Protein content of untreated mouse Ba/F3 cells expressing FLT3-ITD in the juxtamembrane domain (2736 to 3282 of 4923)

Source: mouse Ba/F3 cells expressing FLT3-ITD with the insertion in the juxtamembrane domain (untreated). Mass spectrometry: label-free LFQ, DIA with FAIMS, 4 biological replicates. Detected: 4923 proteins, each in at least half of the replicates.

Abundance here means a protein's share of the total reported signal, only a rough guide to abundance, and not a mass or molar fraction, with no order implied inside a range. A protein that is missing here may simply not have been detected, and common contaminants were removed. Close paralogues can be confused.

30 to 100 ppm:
  Acot11, Acyl-coenzyme A thioesterase 11
  Acy3, N-acyl-aromatic-L-amino acid amidohydrolase (carboxylate-forming)
  Ankhd1, Ankyrin repeat and KH domain containing 1
  Aspscr1, Tether containing UBX domain for GLUT4
  Cdc40, Pre-mRNA-processing factor 17
  Chmp1a, Charged multivesicular body protein 1a
  Cks1b, Cyclin-dependent kinases regulatory subunit 1
  Ctnna1, Catenin alpha-1
  Cyp20a1, Cytochrome P450 20A1
  Ddhd2, Triacylglycerol hydrolase DDHD2
  Fxr2, FMR1 autosomal homolog 2
  Gna13, Guanine nucleotide-binding protein subunit alpha-13
  Idh1, Isocitrate dehydrogenase [NADP] cytoplasmic
  Ikbkg, NF-kappa-B essential modulator
  Ints11, Integrator complex subunit 11
  Kif20a, Kinesin-like protein KIF20A
  Lage3, EKC/KEOPS complex subunit Lage3
  Mad1l1, Mitotic spindle assembly checkpoint protein MAD1
  Man2c1, Alpha-mannosidase 2C1
  Mpi, Mannose-6-phosphate isomerase
  Ncoa4, Nuclear receptor coactivator 4
  Ndufa6, NADH dehydrogenase [ubiquinone] 1 alpha subcomplex subunit 6
  Nrm, Nurim
  Phf3, PHD finger protein 3
  Phf8, Histone lysine demethylase PHF8
  Polr2h, DNA-directed RNA polymerases I, II, and III subunit RPABC3
  Ppp1r14b, Protein phosphatase 1 regulatory subunit 14B
  Pus1, Pseudouridylate synthase 1 homolog
  Pus7l, Pseudouridylate synthase PUS7L
  Rheb, GTP-binding protein Rheb
  Rps6ka5, Ribosomal protein S6 kinase alpha-5
  Sars2, Serine--tRNA ligase, mitochondrial
  Smad4, Mothers against decapentaplegic homolog 4
  Vps16, Vacuolar protein sorting-associated protein 16 homolog
  Wdr48, WD repeat-containing protein 48
  Zcchc8, Zinc finger CCHC domain-containing protein 8

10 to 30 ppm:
  Aars2, Alanine--tRNA ligase, mitochondrial
  Abcf3, ATP-binding cassette sub-family F member 3
  Abhd17b, Alpha/beta hydrolase domain-containing protein 17B
  Abraxas2, BRISC complex subunit Abraxas 2
  Abt1, Activator of basal transcription 1
  Acad8, Isobutyryl-CoA dehydrogenase, mitochondrial
  Acadsb, Short/branched chain specific acyl-CoA dehydrogenase, mitochondrial
  Acbd6, Acyl-CoA-binding domain-containing protein 6
  Acot13, Acyl-coenzyme A thioesterase 13
  Acot8, Acyl-coenzyme A thioesterase 8
  Acsf3, Malonate--CoA ligase ACSF3, mitochondrial
  Adgrg1, Adhesion G-protein coupled receptor G1
  Aftph, Aftiphilin
  Aga, N(4)-(beta-N-acetylglucosaminyl)-L-asparaginase
  Ahcyl2, Putative adenosylhomocysteinase 3
  Akap13, A-kinase anchor protein 13
  Akt1, RAC-alpha serine/threonine-protein kinase
  Akt2, RAC-beta serine/threonine-protein kinase
  Alg2, Alpha-1,3/1,6-mannosyltransferase ALG2
  Alkbh3, Alpha-ketoglutarate-dependent dioxygenase alkB homolog 3
  Alkbh5, RNA demethylase ALKBH5
  Amdhd2, N-acetylglucosamine-6-phosphate deacetylase
  Anapc7, Anaphase-promoting complex subunit 7
  Ankrd10, Ankyrin repeat domain-containing protein 10
  Ankrd52, Serine/threonine-protein phosphatase 6 regulatory ankyrin repeat subunit C
  Ap1g2, AP-1 complex subunit gamma-like 2
  Ap3s1, AP-3 complex subunit sigma-1
  Apobr, Apolipoprotein B receptor
  Arfgef2, Brefeldin A-inhibited guanine nucleotide-exchange protein 2
  Arhgap26, Rho GTPase-activating protein 26
  Arhgef7, Rho guanine nucleotide exchange factor 7
  Arid1b, AT-rich interactive domain-containing protein 1B
  Arl6ip4, ADP-ribosylation factor-like protein 6-interacting protein 4
  Arl8b, ADP-ribosylation factor-like protein 8B
  Arsa, Arylsulfatase A
  Ascc1, Activating signal cointegrator 1 complex subunit 1
  Ascc2, Activating signal cointegrator 1 complex subunit 2
  Atad2b, ATPase family, AAA domain containing 2B
  Atg7, Ubiquitin-like modifier-activating enzyme ATG7
  Atl2, Atlastin-2
  Atp6ap1, V-type proton ATPase subunit S1
  Atp6v1f, V-type proton ATPase subunit F
  Atp6v1h, V-type proton ATPase subunit H
  Atxn2, Ataxin-2
  Aup1, Lipid droplet-regulating VLDL assembly factor AUP1
  B4galnt1, Beta-1,4 N-acetylgalactosaminyltransferase 1
  Babam1, BRISC and BRCA1-A complex member 1
  Bag5, BAG family molecular chaperone regulator 5
  Bcl10, B-cell lymphoma/leukemia 10
  Bcl2l1, Bcl-2-like protein 1
  Birc5, Baculoviral IAP repeat-containing protein 5
  Bmp2k, BMP-2-inducible protein kinase
  Bnip1, Vesicle transport protein SEC20
  Brd3, Bromodomain-containing protein 3
  Bub1b, Mitotic checkpoint serine/threonine-protein kinase BUB1 beta
  C2cd5, C2 domain-containing protein 5
  Carnmt1, Carnosine N-methyltransferase
  Cbll1, E3 ubiquitin-protein ligase Hakai
  Ccdc124, Coiled-coil domain-containing protein 124
  Ccdc43, Coiled-coil domain-containing protein 43
  Ccnh, Cyclin-H
  Ccz1, Vacuolar fusion protein CCZ1 homolog
  Cd2bp2, CD2 antigen cytoplasmic tail-binding protein 2
  Cdc123, Translation initiation factor eIF2 assembly protein
  Cdk7, Cyclin-dependent kinase 7
  Cdkn2aip, CDKN2A-interacting protein
  Cenpe, Centromere-associated protein E
  Cert1, Ceramide transfer protein
  Cgas, Cyclic GMP-AMP synthase
  Cggbp1, CGG triplet repeat-binding protein 1
  Chaf1b, Chromatin assembly factor 1 subunit B
  Chd3, Chromodomain helicase DNA binding protein 3
  Chd8, Chromodomain-helicase-DNA-binding protein 8
  Chek1, Serine/threonine-protein kinase Chk1
  Chmp3, Charged multivesicular body protein 3
  Chtf18, Chromosome transmission fidelity protein 18 homolog
  Chtop, Chromatin target of PRMT1 protein
  Chuk, Inhibitor of nuclear factor kappa-B kinase subunit alpha
  Cmc1, COX assembly mitochondrial protein homolog
  Cnpy3, Protein canopy homolog 3
  Cnpy4, Protein canopy homolog 4
  Cog1, Conserved oligomeric Golgi complex subunit 1
  Cog3, Conserved oligomeric Golgi complex subunit 3
  Commd9, COMM domain-containing protein 9
  Comt, Catechol O-methyltransferase
  Cops7a, COP9 signalosome complex subunit 7a
  Coq5, 2-methoxy-6-polyprenyl-1,4-benzoquinol methylase, mitochondrial
  Coq6, Ubiquinone biosynthesis monooxygenase COQ6, mitochondrial
  Coq7, NADPH-dependent 3-demethoxyubiquinone 3-hydroxylase, mitochondrial
  Cpt1a, Carnitine O-palmitoyltransferase 1, liver isoform
  Csnk1a1, Casein kinase I isoform alpha
  Ctbp2, C-terminal-binding protein 2
  Ctdspl2, CTD small phosphatase-like protein 2
  Cuedc2, CUE domain-containing protein 2
  Cxxc1, CXXC-type zinc finger protein 1
  Cyb5r4, Cytochrome b5 reductase 4
  Cyp11a1, Cholesterol side-chain cleavage enzyme, mitochondrial
  Dcaf7, DDB1- and CUL4-associated factor 7
  Dcakd, Dephospho-CoA kinase domain-containing protein
  Dck, Deoxycytidine kinase
  Dcp1a, mRNA-decapping enzyme 1A
  Dctn3, Dynactin subunit 3
  Dctn6, Dynactin subunit 6
  Dcun1d1, DCN1-like protein 1
  Ddx10, Probable ATP-dependent RNA helicase DDX10
  Ddx41, Probable ATP-dependent RNA helicase DDX41
  Dennd4c, DENN domain-containing protein 4C
  Denr, Density-regulated protein
  Dffa, DNA fragmentation factor subunit alpha
  Dgkz, Diacylglycerol kinase zeta
  Dhrs7, Dehydrogenase/reductase SDR family member 7
  Dhrs7b, Dehydrogenase/reductase SDR family member 7B
  Dhx33, ATP-dependent RNA helicase DHX33
  Dhx8, ATP-dependent RNA helicase DHX8
  Diaph3, Protein diaphanous homolog 3
  Dicer1, Endoribonuclease Dicer
  Dlgap5, Disks large-associated protein 5
  Dna2, DNA replication ATP-dependent helicase/nuclease DNA2
  Dnajb6, DnaJ homolog subfamily B member 6
  Dnajc19, Mitochondrial import inner membrane translocase subunit TIM14
  Dnajc6, Auxilin
  Dnmbp, Dynamin-binding protein
  Dok1, Docking protein 1
  Dpp8, Dipeptidyl peptidase 8
  Dtd1, D-aminoacyl-tRNA deacylase 1
  E2f4, Transcription factor E2F4
  Eci2, Enoyl-CoA delta isomerase 2
  Eef1akmt1, EEF1A lysine methyltransferase 1
  Eef2k, Eukaryotic elongation factor 2 kinase
  Ehd2, EH domain-containing protein 2
  Ehmt2, Histone-lysine N-methyltransferase EHMT2
  Emc7, Endoplasmic reticulum membrane protein complex subunit 7
  Emd, Emerin
  Eno3, Beta-enolase
  Epm2aip1, EPM2A-interacting protein 1
  Erbin, Erbin
  Eri1, 3'-5' exoribonuclease 1
  Erlec1, Endoplasmic reticulum lectin 1
  Etv6, Transcription factor ETV6
  Exoc3, Exocyst complex component 3
  Exosc8, Exosome complex component RRP43
  Fam114a2, Protein FAM114A2
  Fbxo22, F-box only protein 22
  Fcgr2, Low affinity immunoglobulin gamma Fc region receptor II
  Fcho1, F-BAR domain only protein 1
  Fcsk, L-fucose kinase
  Fgfr1op2, FGFR1 oncogene partner 2 homolog
  Fhip2a, FHF complex subunit HOOK interacting protein 2A
  Fnbp4, Formin-binding protein 4
  Fntb, Protein farnesyltransferase subunit beta
  Fpgs, Folylpolyglutamate synthase, mitochondrial
  Fundc2, FUN14 domain-containing protein 2
  Gabpb1, GA-binding protein subunit beta-1
  Galns, N-acetylgalactosamine-6-sulfatase
  Gba1, Lysosomal acid glucosylceramidase
  Gde1, Glycerophosphodiester phosphodiesterase 1
  Gemin6, Gem-associated protein 6
  Gemin7, Gem-associated protein 7
  Gid8, Glucose-induced degradation protein 8 homolog
  Git1, ARF GTPase-activating protein GIT1
  Gla, Alpha-galactosidase A
  Glmn, Glomulin
  Gns, N-acetylglucosamine-6-sulfatase
  Golga4, Golgin subfamily A member 4
  Gosr2, Golgi SNAP receptor complex member 2
  Gpaa1, GPI-anchor transamidase component GPAA1
  Gtf2b, Transcription initiation factor IIB
  Gtf2e1, General transcription factor IIE subunit 1
  Gtf2f1, General transcription factor IIF subunit 1
  Gtf3c2, General transcription factor 3C polypeptide 2
  Gtf3c5, General transcription factor 3C polypeptide 5
  Gyg1, Glycogenin-1
  Gzmc, Granzyme C
  Haus5, HAUS augmin-like complex subunit 5
  Hdhd5, Haloacid dehalogenase-like hydrolase domain-containing 5
  Hemgn, Hemogen
  Herc1, HECT-type E3 ubiquitin transferase
  Herc2, E3 ubiquitin-protein ligase HERC2
  Hmg20a, High mobility group protein 20A
  Hnrnph3, Heterogeneous nuclear ribonucleoprotein H3
  Homer1, Homer protein homolog 1
  Hook3, Protein Hook homolog 3
  Hpcal1, Hippocalcin-like protein 1
  Hps6, BLOC-2 complex member HPS6
  Hsd17b11, Estradiol 17-beta-dehydrogenase 11
  Hspa13, Heat shock 70 kDa protein 13
  Hyi, Putative hydroxypyruvate isomerase
  Hypk, Huntingtin-interacting protein K
  Ints10, Integrator complex subunit 10
  Iscu, Iron-sulfur cluster assembly enzyme ISCU
  Ist1, IST1 homolog
  Itga5, Integrin alpha-5
  Itgal, Integrin alpha-L
  Itpr2, Inositol 1,4,5-trisphosphate-gated calcium channel ITPR2
  Ivns1abp, Influenza virus NS1A-binding protein homolog
  Katna1, Katanin p60 ATPase-containing subunit A1
  Kdm4b, Lysine-specific demethylase 4B
  Kdm5b, Lysine-specific demethylase 5B
  Kif2c, Kinesin-like protein KIF2C
  Klc2, Kinesin light chain 2
  Knstrn, Small kinetochore-associated protein
  Lactb, Serine beta-lactamase-like protein LACTB, mitochondrial
  Lamtor3, Ragulator complex protein LAMTOR3
  Lcmt1, Leucine carboxyl methyltransferase 1
  Ldb1, LIM domain-binding protein 1
  Lias, Lipoyl synthase, mitochondrial
  Lims1, LIM and senescent cell antigen-like-containing domain protein 1
  Llph, Protein LLP homolog
  Lmtk2, Serine/threonine-protein kinase LMTK2
  Lnpk, Endoplasmic reticulum junction formation protein lunapark
  Lpp, Lipoma-preferred partner homolog
  Lrrc20, Leucine-rich repeat-containing protein 20
  Lrrc8c, Volume-regulated anion channel subunit LRRC8C
  Lrrfip1, Leucine-rich repeat flightless-interacting protein 1
  Lsm2, U6 snRNA-associated Sm-like protein LSm2
  Lyplal1, Lysophospholipase-like protein 1
  Lzic, Protein LZIC
  Maea, E3 ubiquitin-protein transferase MAEA
  Man2a1, Alpha-mannosidase 2
  Man2a2, Alpha-mannosidase 2x
  Map2k3, Dual specificity mitogen-activated protein kinase kinase 3
  Mapk3, Mitogen-activated protein kinase 3
  Mapk9, Mitogen-activated protein kinase 9
  Marf1, Meiosis regulator and mRNA stability factor 1
  Mark2, Serine/threonine-protein kinase MARK2
  Mcat, Malonyl-CoA-acyl carrier protein transacylase, mitochondrial
  Mcrip2, MAPK regulated corepressor interacting protein 2
  Mdp1, Magnesium-dependent phosphatase 1
  Mecom, Histone-lysine N-methyltransferase MECOM
  Med17, Mediator of RNA polymerase II transcription subunit 17
  Med23, Mediator of RNA polymerase II transcription subunit 23
  Med24, Mediator of RNA polymerase II transcription subunit 24
  Med27, Mediator of RNA polymerase II transcription subunit 27
  Mettl2, tRNA N(3)-cytidine methyltransferase METTL2
  Mfge8, Lactadherin
  Mgat2, Alpha-1,6-mannosyl-glycoprotein 2-beta-N-acetylglucosaminyltransferase
  Mia2, Melanoma inhibitory activity protein 2
  Minpp1, Multiple inositol polyphosphate phosphatase 1
  Mlh1, DNA mismatch repair protein Mlh1
  Morc3, MORC family CW-type zinc finger protein 3
  Mrpl15, Large ribosomal subunit protein uL15m
  Mrpl18, Large ribosomal subunit protein uL18m
  Mrpl21, Large ribosomal subunit protein bL21m
  Mrpl22, Large ribosomal subunit protein uL22m
  Mrpl28, Large ribosomal subunit protein bL28m
  Mrpl33, Large ribosomal subunit protein bL33m
  Mrpl38, Large ribosomal subunit protein mL38
  Mrpl41, Large ribosomal subunit protein mL41
  Mrpl43, Large ribosomal subunit protein mL43
  Mrpl47, Large ribosomal subunit protein uL29m
  Mrpl53, Large ribosomal subunit protein mL53
  Mrps24, Small ribosomal subunit protein uS3m
  Mrps31, Small ribosomal subunit protein mS31
  Mta1, Metastasis-associated protein MTA1
  Mtmr12, Myotubularin-related protein 12
  Mtmr3, Phosphatidylinositol-3,5-bisphosphate 3-phosphatase MTMR3
  Myh14, Myosin-14
  Napg, Gamma-soluble NSF attachment protein
  Nat2, Arylamine N-acetyltransferase 2
  Nbn, Nibrin
  Ncapg2, Condensin-2 complex subunit G2
  Nceh1, Neutral cholesterol ester hydrolase 1
  Ncoa5, Nuclear receptor coactivator 5
  Ncor2, Nuclear receptor corepressor 2
  Ndufa11, NADH dehydrogenase [ubiquinone] 1 alpha subcomplex subunit 11
  Ndufa8, NADH dehydrogenase [ubiquinone] 1 alpha subcomplex subunit 8
  Ndufb4, NADH dehydrogenase [ubiquinone] 1 beta subcomplex subunit 4
  Ndufb6, NADH dehydrogenase [ubiquinone] 1 beta subcomplex subunit 6
  Ndufb7, NADH dehydrogenase [ubiquinone] 1 beta subcomplex subunit 7
  Ndufs7, NADH dehydrogenase [ubiquinone] iron-sulfur protein 7, mitochondrial
  Ndufv2, NADH dehydrogenase [ubiquinone] flavoprotein 2, mitochondrial
  Nenf, Neudesin
  Nfatc2, Nuclear factor of activated T-cells, cytoplasmic 2
  Nfil3, Nuclear factor interleukin-3-regulated protein
  Niban2, Protein Niban 2
  Nif3l1, NIF3-like protein 1
  Nipsnap3b, Protein NipSnap homolog 3B
  Nit1, Deaminated glutathione amidase
  Nmt2, Glycylpeptide N-tetradecanoyltransferase 2
  Nom1, Nucleolar MIF4G domain-containing protein 1
  Nop9, Nucleolar protein 9
  Nqo2, Ribosyldihydronicotinamide dehydrogenase [quinone]
  Nsd2, Histone-lysine N-methyltransferase NSD2
  Nsun5, 28S rRNA (cytosine-C(5))-methyltransferase
  Ntan1, Protein N-terminal asparagine amidohydrolase
  Nubp2, Cytosolic Fe-S cluster assembly factor NUBP2
  Nudcd2, NudC domain-containing protein 2
  Nudcd3, NudC domain-containing protein 3
  Nudt4, Diphosphoinositol polyphosphate phosphohydrolase 2
  Nup35, Nucleoporin NUP35
  Nusap1, Nucleolar and spindle-associated protein 1
  Obi1, ORC ubiquitin ligase 1
  Ociad1, OCIA domain-containing protein 1
  Ogfr, Opioid growth factor receptor
  Orc1, Origin recognition complex subunit 1
  Orc5, Origin recognition complex subunit 5
  Osbpl11, Oxysterol-binding protein-related protein 11
  Osbpl3, Oxysterol-binding protein
  Oxa1l, Mitochondrial inner membrane protein OXA1L
  Padi2, Protein-arginine deiminase type-2
  Parg, Poly(ADP-ribose) glycohydrolase
  Pcif1, mRNA (2'-O-methyladenosine-N(6)-)-methyltransferase
  Pcyox1, Prenylcysteine oxidase 1
  Pde6d, Retinal rod rhodopsin-sensitive cGMP 3',5'-cyclic phosphodiesterase subunit delta
  Pdpr, Pyruvate dehydrogenase phosphatase regulatory subunit, mitochondrial
  Pef1, Peflin
  Pex5, Peroxisomal targeting signal 1 receptor
  Pgam5, Serine/threonine-protein phosphatase PGAM5, mitochondrial
  Pgm2l1, Glucose 1,6-bisphosphate synthase
  Phactr4, Phosphatase and actin regulator 4
  Phax, Phosphorylated adapter RNA export protein
  Phf6, PHD finger protein 6
  Pip4k2a, Phosphatidylinositol 5-phosphate 4-kinase type-2 alpha
  Pip4k2c, Phosphatidylinositol 5-phosphate 4-kinase type-2 gamma
  Pld4, 5'-3' exonuclease PLD4
  Poglut1, Protein O-glucosyltransferase 1
  Pogz, Pogo transposable element with ZNF domain
  Pold3, DNA polymerase delta subunit 3
  Poldip2, Polymerase delta-interacting protein 2
  Pole2, DNA polymerase epsilon subunit 2
  Polr2j, DNA-directed RNA polymerase II subunit RPB11
  Pon3, Serum paraoxonase/lactonase 3
  Ppfia1, Ppfia1 protein
  Ppfibp1, Liprin-beta-1
  Ppip5k2, Inositol hexakisphosphate and diphosphoinositol-pentakisphosphate kinase 2
  Ppp1cc, Serine/threonine-protein phosphatase PP1-gamma catalytic subunit
  Ppp1r9b, Neurabin-2
  Ppp2r5a, Serine/threonine-protein phosphatase 2A 56 kDa regulatory subunit alpha isoform
  Ppp2r5e, Serine/threonine-protein phosphatase 2A 56 kDa regulatory subunit epsilon isoform
  Ppwd1, Peptidylprolyl isomerase domain and WD repeat-containing protein 1
  Prex1, Phosphatidylinositol 3,4,5-trisphosphate-dependent Rac exchanger 1 protein
  Prkdc, DNA-dependent protein kinase catalytic subunit
  Prkrip1, PRKR-interacting protein 1
  Prune1, Exopolyphosphatase PRUNE1
  Psmd10, 26S proteasome non-ATPase regulatory subunit 10
  Psmg2, Proteasome assembly chaperone 2
  Ptges2, Prostaglandin E synthase 2
  Ptgr1, Prostaglandin reductase 1
  Pxn, Paxillin
  Pycr1, Pyrroline-5-carboxylate reductase 1, mitochondrial
  Pym1, Partner of Y14 and mago
  Q9CQ90, Uncharacterized protein C9orf85 homolog
  Qtrt1, Queuine tRNA-ribosyltransferase catalytic subunit 1
  Qtrt2, Queuine tRNA-ribosyltransferase accessory subunit 2
  Rab1b, Ras-related protein Rab-1B
  Rabgap1, Rab GTPase-activating protein 1
  Rabgef1, Rab5 GDP/GTP exchange factor
  Rabl6, Rab-like protein 6
  Rad23a, UV excision repair protein RAD23
  Ralgapb, Ral GTPase-activating protein subunit beta
  Rbbp6, E3 ubiquitin-protein ligase RBBP6
  Rbfa, Putative ribosome-binding factor A, mitochondrial
  Rbl1, Retinoblastoma-like protein 1
  Rbm19, Probable RNA-binding protein 19
  Rbm33, RNA-binding protein 33
  Rbm34, RNA-binding protein 34
  Rbm4/Rbm4b, RNA-binding protein 4
  Rbm5, RNA-binding protein 5
  Rbm7, RNA-binding protein 7
  Rbpms, RNA-binding protein with multiple splicing
  Reps1, RalBP1-associated Eps domain-containing protein 1
  Rfk, Riboflavin kinase
  Rhot2, Mitochondrial Rho GTPase 2
  Riok2, Serine/threonine-protein kinase RIO2
  Ripk1, Receptor-interacting serine/threonine-protein kinase 1
  Ripor1, Rho family-interacting cell polarization regulator 1
  Rnaseh2b, Ribonuclease H2 subunit B
  Rnf10, E3 ubiquitin-protein ligase RNF10
  Rnf114, E3 ubiquitin-protein ligase RNF114
  Rnf126, E3 ubiquitin-protein ligase RNF126
  Rnf130, E3 ubiquitin-protein ligase RNF130
  Rnf25, E3 ubiquitin-protein ligase RNF25
  Rnf31, E3 ubiquitin-protein ligase RNF31
  RO60, RNA-binding protein Ro60
  Rpf1, Ribosome production factor 1
  Rprd2, Regulation of nuclear pre-mRNA domain-containing protein 2
  Rps27l, Small ribosomal subunit protein eS27-like
  Rptor, Regulatory-associated protein of mTOR
  Rraga/Rragb, Ras-related GTP-binding protein A
  Rrp15, RRP15-like protein
  Rrp7a, Ribosomal RNA-processing protein 7 homolog A
  Rsbn1, Lysine-specific demethylase 9
  RtcA, RNA 3'-terminal phosphate cyclase
  S100a1, Protein S100-A1
  S100a13, Protein S100-A13
  Sap130, Histone deacetylase complex subunit SAP130
  Scaf4, SR-related and CTD-associated factor 4
  Scamp2, Secretory carrier-associated membrane protein 2
  Sccpdh, Saccharopine dehydrogenase-like oxidoreductase
  Scpep1, Retinoid-inducible serine carboxypeptidase
  Sec24d, SEC24 homolog D, COPII coat complex component
  Selenof, Selenoprotein F
  Sema4d, Semaphorin-4D
  Senp3, Sentrin-specific protease 3
  Serhl, Serine hydrolase-like protein
  Serinc3, Serine incorporator 3
  Setd2, Histone-lysine N-methyltransferase SETD2
  Sf3b4, Splicing factor 3B subunit 4
  Sh3gl1, Endophilin-A2
  Sh3glb1, Endophilin-B1
  Sh3glb2, Endophilin-B2
  Shcbp1, SHC SH2 domain-binding protein 1
  Shoc2, Leucine-rich repeat protein SHOC-2
  Sipa1, Signal-induced proliferation-associated protein 1
  Slc25a10, Mitochondrial dicarboxylate carrier
  Slc33a1, Acetyl-coenzyme A transporter 1
  Slc4a7, Sodium bicarbonate cotransporter 3
  Slc7a5, Large neutral amino acids transporter small subunit 1
  Slfn9, Schlafen family member 9
  Smarcal1, SWI/SNF-related matrix-associated actin-dependent regulator of chromatin subfamily A-like protein 1
  Smc5, Structural maintenance of chromosomes protein 5
  Smg1, Serine/threonine-protein kinase SMG1
  Snap29, Synaptosomal-associated protein 29
  Snap47, Synaptosomal-associated protein 47
  Snf8, Vacuolar-sorting protein SNF8
  Snrpe, Small nuclear ribonucleoprotein E
  Snx4, Sorting nexin-4
  Sp3, Transcription factor Sp3
  Spg21, Maspardin
  Spout1, 28S rRNA (uridine-N(3))-methyltransferase
  Srp14, Signal recognition particle 14 kDa protein
  St3gal2, CMP-N-acetylneuraminate-beta-galactosamide-alpha-2,3-sialyltransferase 2
  Stag1, Cohesin subunit SA-1
  Stat6, Signal transducer and transcription activator 6
  Sting1, Stimulator of interferon genes protein
  Stk10, Serine/threonine-protein kinase 10
  Stk38l, Serine/threonine-protein kinase 38-like
  Stx8, Syntaxin-8
  Sun1, SUN domain-containing protein 1
  Suox, Sulfite oxidase, mitochondrial
  Surf6, Surfeit locus protein 6
  Swi5, DNA repair protein SWI5 homolog
  Syap1, Synapse-associated protein 1
  Synrg, Synergin gamma
  Tacc3, Transforming acidic coiled-coil-containing protein 3
  Taf15, TAF15 RNA polymerase II, TATA box binding protein (TBP)-associated factor
  Taf4, TATA-box binding protein associated factor 4
  Taf6, Transcription initiation factor TFIID subunit 6
  Tapbp, Tapasin
  Tbc1d1, TBC1 domain family member 1
  Tbc1d8b, TBC1 domain family member 8B
  Tbc1d9b, TBC1 domain family member 9B
  Tcf25, Ribosome quality control complex subunit TCF25
  Tcirg1, V-type proton ATPase subunit a
  Tex264, Testis-expressed protein 264 homolog
  Tex30, Testis-expressed protein 30
  Tgs1, Trimethylguanosine synthase
  Thg1l, Probable tRNA(His) guanylyltransferase
  Tia1, Cytotoxic granule-associated RNA binding protein 1
  Timm21, Mitochondrial import inner membrane translocase subunit Tim21
  Tm7sf3, Transmembrane 7 superfamily member 3
  Tmed7, Transmembrane emp24 domain-containing protein 7
  Tmem237, Transmembrane protein 237
  Tmem263, Transmembrane protein 263
  Tmx4, Thioredoxin-related transmembrane protein 4
  Tnfaip8, Tumor necrosis factor alpha-induced protein 8
  Tom1, Target of Myb1 membrane trafficking protein
  Top3b, DNA topoisomerase 3-beta-1
  Tp53rkb, EKC/KEOPS complex subunit Tp53rkb
  Tradd, Tumor necrosis factor receptor type 1-associated DEATH domain protein
  Tram1, Translocating chain-associated membrane protein 1
  Trappc12, Trafficking protein particle complex subunit 12
  Trim16, Tripartite motif-containing protein 16
  Trip4, Activating signal cointegrator 1
  Trir, Telomerase RNA component interacting RNase
  Trmt10c, tRNA methyltransferase 10 homolog C
  Trmt1l, tRNA (guanine(27)-N(2))-dimethyltransferase
  Trmt5, tRNA (guanine(37)-N(1))-methyltransferase
  Tsg101, Tumor susceptibility gene 101 protein
  Tssc4, U5 small nuclear ribonucleoprotein TSSC4
  Ttc4, Tetratricopeptide repeat protein 4
  Ttf2, Transcription termination factor 2
  Tubgcp3, Gamma-tubulin complex component 3
  Tubgcp4, Gamma-tubulin complex component 4
  Tut7, Terminal uridylyltransferase 7
  Txndc9, Thioredoxin domain-containing protein 9
  Ubash3b, Ubiquitin-associated and SH3 domain-containing protein B
  Ube2g2, Ubiquitin-conjugating enzyme E2 G2
  Ube2v2, Ubiquitin-conjugating enzyme E2 variant 2
  Ubqln4, Ubiquilin-4
  Ubr7, Putative E3 ubiquitin-protein ligase UBR7
  Unc45a, Protein unc-45 homolog A
  Usp16, Ubiquitin carboxyl-terminal hydrolase 16
  Usp34, Ubiquitin carboxyl-terminal hydrolase 34
  Usp8, Ubiquitin carboxyl-terminal hydrolase 8
  Utp11, Probable U3 small nucleolar RNA-associated protein 11
  Vps11, Vacuolar protein sorting-associated protein 11 homolog
  Vps18, Vacuolar protein sorting-associated protein 18 homolog
  Vps51, Vacuolar protein sorting-associated protein 51 homolog
  Vps52, Vacuolar protein sorting-associated protein 52 homolog
  Vti1a, Vesicle transport through interaction with t-SNAREs homolog 1A
  Vti1b, Vesicle transport through interaction with t-SNAREs homolog 1B
  Wars2, Tryptophan--tRNA ligase, mitochondrial
  Washc5, WASH complex subunit 5
  Wdr37, WD repeat-containing protein 37
  Wdr59, GATOR2 complex protein WDR59
  Wdr73, Integrator complex assembly factor WDR73
  Wiz, Protein Wiz
  Xpc, DNA repair protein complementing XP-C cells homolog
  Yars2, Tyrosine--tRNA ligase, mitochondrial
  Yif1a, Protein YIF1A
  Yipf5, Protein YIPF5
  Ythdc2, 3'-5' RNA helicase YTHDC2
  Zc3h13, Zinc finger CCCH domain-containing protein 13
  Zdhhc5, Palmitoyltransferase ZDHHC5
  Zfp36l2, mRNA decay activator protein ZFP36L2
  Zfpl1, Zinc finger protein-like 1
  Zmat2, Zinc finger matrin-type protein 2
  Zmym4, Zinc finger MYM-type protein 4
  Znf280c, Zinc finger protein 280C
  Znf593, Zinc finger protein 593